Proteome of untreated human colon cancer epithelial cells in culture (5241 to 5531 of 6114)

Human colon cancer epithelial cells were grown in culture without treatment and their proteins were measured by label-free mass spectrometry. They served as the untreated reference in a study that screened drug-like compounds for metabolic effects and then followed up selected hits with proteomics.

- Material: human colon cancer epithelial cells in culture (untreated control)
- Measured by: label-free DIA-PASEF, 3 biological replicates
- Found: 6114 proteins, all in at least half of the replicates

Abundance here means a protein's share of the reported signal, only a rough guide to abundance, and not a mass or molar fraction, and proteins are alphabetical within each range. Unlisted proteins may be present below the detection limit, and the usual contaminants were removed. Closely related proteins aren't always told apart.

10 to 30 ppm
- ABL2
- ACAD11
- ACBD5
- ACOX3
- ADAT3
- ALMS1
- ANAPC10
- ANKRD52
- ARHGAP19
- ARHGAP21
- ASB7
- ATF2
- B3GLCT
- BCAM
- BCAR3
- BLOC1S1
- BLTP3A
- BNIP1
- BORA
- BRD1
- BRF1
- CAMK1D
- CAMK4
- CAMSAP3
- CBX2
- CCDC28A
- CCDC91
- CCM2
- CCNC
- CCNL2
- CCNT2
- CDAN1
- CDC42BPG
- CDC45
- CDK13
- CDK5RAP2
- CDR2L
- CEP128
- CHCHD4
- CHD2
- CHKA
- CPD
- CPVL
- CRBN
- CRYM
- CUEDC1
- DAB2
- DAG1
- DCAF5
- DCAF6
- DHX35
- DIAPH2
- DOCK6
- DROSHA
- DUSP4
- DYRK1A
- EIF4EBP2
- EMSY
- EP300
- EVI5
- FAHD1
- FAM210A
- FASTKD1
- FASTKD3
- FBRSL1
- FGD4
- FIGNL1
- FLOT2
- FMNL2
- FPGT
- GALNT7
- GGPS1
- GMEB1
- GMEB2
- GNB1L
- GNB5
- GPCPD1
- GRK6
- GSE1
- GSTZ1
- GZF1
- HASPIN
- HEATR5B
- HELZ2
- HERC5
- HMGN3
- HOXB9
- HSPA1L
- ICE2
- IFT20
- INPP5B
- INPP5F
- INTS10
- INTS8
- IRF6
- JADE2
- JUN
- KANSL3
- KBTBD8
- KDM1B
- KDM4A
- KDM5B
- KDM5C
- KLHDC2
- LACTB
- LCMT2
- LRCH3
- MANBA
- MAP3K2
- MAP4K5
- MCAM
- MCM10
- MCRIP2
- MED13
- METTL5
- Mgu
- MIB1
- MKNK1
- MLYCD
- MON1A
- MRPS33
- MTERF4
- MUTYH
- MYRF
- NBAS
- NCAPG2
- NDUFAF7
- NFATC1
- NOMO1
- OTUB2
- OTUD3
- OXNAD1
- PAM
- PAXIP1
- PCGF5
- PHKA2
- PHRF1
- PITPNM1
- PKN3
- PLEK2
- PLEKHA3
- POLR3B
- POM121
- POP5
- PPOX
- PPP1R35
- PTEN
- PUSL1
- PVR
- PYROXD1
- R3HDM1
- RAPGEF2
- RASSF7
- RBM23
- REX1BD
- RFTN1
- RHOBTB3
- RMI1
- RNASEL
- RNF187
- RNF213
- RNF41
- RUFY3
- SAFB2
- SARG
- SASH1
- SCRN3
- SEC14L2
- SENP2
- SEPTIN6
- SERINC1
- SESN2
- SFXN3
- SHARPIN
- SHROOM2
- SLC27A2
- SMAD5
- SNRK
- SPOP
- STARD4
- STX10
- STX18
- STX8
- TAF1
- TAF1C
- TBC1D2
- TBC1D23
- TEX30
- THTPA
- TIMMDC1
- TMED1
- TMEM126A
- TMOD2
- TRERF1
- TRPC4AP
- TTF2
- UBAP1
- UBXN6
- UGGT2
- ULK3
- USP22
- USP40
- USP46
- VARS2
- VPS39
- WDR62
- WDR83
- YIPF6
- ZFYVE19
- ZFYVE21
- ZIC2
- ZNF318
- ZNF629
- ZNF768
- ZNF800
- ZNF827
- ZWILCH
- ZYG11B

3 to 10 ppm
- ADGRE2
- AGAP2
- AHR
- ALKBH7
- ARHGAP5
- ARL14EP
- ATN1
- ATP13A1
- AXIN1
- BCL2L12
- BLTP3B
- BRAF
- CA8
- CAMSAP1
- CDC42EP3
- CDK17
- CENPU
- CEP76
- COMMD5
- DAB2IP
- DTWD1
- ERLEC1
- FBXO42
- HAUS7
- HYCC1
- ING5
- INO80B
- IQSEC2
- IRAK4
- ITGB3BP
- KANSL1
- KIF18B
- MACIR
- MADD
- MCC
- MED6
- MROH1
- MYO19
- NRDE2
- PBX2
- PCGF6
- PHAF1
- PHF8
- PLAUR
- PPRC1
- PRAME
- PXK
- RAD54L2
- RCOR3
- RETSAT
- RINL
- RPS6KB2
- RTN4IP1
- RXRA
- SERGEF
- SEZ6L2
- SHQ1
- SIGIRR
- SIK3
- SIRT7
- SLC7A1
- STK35
- TANC2
- TMEM201
- TMEM209
- TTL
- VPS26C
- WARS2
- WASHC4
- WDR59
- ZC3H10
- ZNF106
- ZNF195